**Rattus norvegicus Hdgfl3 (Hepatoma-derived growth factor-related protein 3) [Q923W4]**

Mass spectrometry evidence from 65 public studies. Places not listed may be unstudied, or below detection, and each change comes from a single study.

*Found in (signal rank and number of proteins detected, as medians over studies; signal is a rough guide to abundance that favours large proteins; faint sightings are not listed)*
  cultured neuronal cells | rank 630 of 6300 (1 study)
  retina | rank 240 of 690 (1 study)
  PC12 cells | rank 600 of 3600 (3 studies, 490 to 830)
  cortical neurons | rank 620 of 3300 (2 studies, 500 to 740)
  medial amygdala | rank 880 of 4500 (1 study)
  nucleus accumbens | rank 1000 of 5900 (2 studies, 970 to 1100)
  ependymal cells | rank 490 of 1100 (1 study)
  bone marrow mesenchymal stromal cells | rank 1300 of 7300 (1 study)
  frontal cortex | rank 1400 of 5800 (2 studies, 1200 to 1600)
  brain | rank 1000 of 3000 (8 studies, middle half 810 to 1400)
  hippocampus | rank 1300 of 4400 (9 studies, middle half 1100 to 1900)
  atrial cardiomyocytes | rank 1300 of 4400 (1 study)
  spinal cord | rank 1400 of 4900 (3 studies, 920 to 3000)
  spleen | rank 1000 of 2600 (1 study)
  lung | rank 1500 of 5100 (3 studies, 970 to 3200)
  ovary | rank 1000 of 2400 (1 study)
  cerebral cortex | rank 1300 of 3900 (1 study)
  testis | rank 1300 of 3000 (4 studies, 1100 to 1400)
  medial prefrontal cortex | rank 1600 of 4500 (1 study)
  spermatocytes | rank 1600 of 4300 (1 study)
  cardiomyocytes | rank 1800 of 5500 (1 study)
  kidney | rank 1600 of 4000 (4 studies, 1500 to 2100)
  spermatids | rank 1700 of 4200 (1 study)
  oligodendrocyte precursor cells | rank 1600 of 3400 (1 study)
  trigeminal ganglion | rank 1900 of 4800 (1 study)
  heart | rank 1800 of 4200 (9 studies, middle half 1100 to 2700)
  neurointermediate lobe of pituitary | rank 2500 of 7400 (2 studies, 1700 to 3300)
  glomerulus | rank 2300 of 6200 (1 study)
  lateral septum | rank 1800 of 3800 (1 study)
  neocortex | rank 1800 of 3300 (1 study)
  heart left ventricle | rank 2000 of 3900 (1 study)
  Sertoli cells | rank 2300 of 4400 (1 study)
  right atrium | rank 2700 of 5700 (1 study)
  left atrium | rank 2800 of 5600 (1 study)
  astrocytes | rank 2300 of 3700 (1 study)
  R28 cells | rank 2500 of 4200 (1 study)
  submandibular gland | rank 2600 of 4700 (1 study)
  INS-1E cells | rank 4200 of 10000 (1 study)
  heart primordium | rank 3500 of 7200 (1 study)
  cerebellum molecular layer | rank 3000 of 5100 (1 study)
  left ventricle | rank 3100 of 5400 (1 study)
  kidney tubules | rank 3300 of 5900 (1 study)
  primitive heart tube | rank 3800 of 7100 (1 study)
  right ventricle | rank 3400 of 5300 (1 study)
  cerebellar white matter | rank 3400 of 4900 (1 study)

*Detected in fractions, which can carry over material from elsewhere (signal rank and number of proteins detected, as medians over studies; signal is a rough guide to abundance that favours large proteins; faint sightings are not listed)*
  forebrain, nucleus | rank 89 of 850 (1 study)
  cultured neuronal cells, culture medium | rank 190 of 2900 (1 study)
  PC12 cells, culture medium | rank 280 of 1900 (1 study)
  INS-1E cells, membranes | rank 870 of 9300 (1 study)
  INS-1E cells, nucleus | rank 1800 of 9300 (1 study)

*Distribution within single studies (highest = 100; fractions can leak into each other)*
  brain 100, lung 55, testis 54, spleen 44, down to liver 7
  testis 100, lung 95, kidney 62, skeletal muscle 31
  fractions of INS-1E cells: membranes 100, nucleus 54, cytoplasm 20, whole 11

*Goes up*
  7-day myotubes vs undifferentiated myoblasts, in membrane-enriched fraction of rat L6 myoblast cell line differentiated into myotubes: 1.8× (n=3)

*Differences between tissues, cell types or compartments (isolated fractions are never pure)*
  brain vs liver, in Rattus norvegicus: quantified only in brain (n=3)
  defect callus with scaffold vs contralateral bone, diabetic rats, 21 days, in femoral bone tissue of rats: 2.3× higher (n=4)
  membrane fraction vs total lysate, in Rattus norvegicus INS-1E cells: 7.1× higher (n=3)
  nucleus vs total lysate, in Rattus norvegicus INS-1E cells: 4.3× higher (n=3)
  kidney vs lung, in Rattus norvegicus: 2× lower (n=8, technical repeats)
  tubules vs glomeruli, after ex vivo perifusion, in Rattus norvegicus: 2.6× lower (n=3)
  liver vs brain, in Rattus norvegicus: 15× lower (n=8, technical repeats)
  skeletal muscle vs heart, in Rattus norvegicus: 4.6× lower (n=8, technical repeats)
  leg muscle vs kidney, in Rattus norvegicus: 1.7× lower (n=4)
  testis vs liver, both fresh frozen, in Rattus norvegicus: quantified only in testis frozen (n=4)
  testis vs kidney, in Rattus norvegicus: 1.7× higher (n=4)